== BRCC3 – BRCA1/BRCA2-containing complex subunit 3, Gallus gallus [A0A8V0YYD0] ==

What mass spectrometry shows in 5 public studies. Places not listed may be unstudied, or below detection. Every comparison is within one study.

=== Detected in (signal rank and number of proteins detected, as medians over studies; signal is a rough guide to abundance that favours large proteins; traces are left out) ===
liver	rank 2400 of 5300 (1 study)
DT40 cells	rank 2600 of 5100 (2 studies)
brain	rank 3200 of 6300 (1 study)
midbrain	rank 4000 of 5800 (1 study)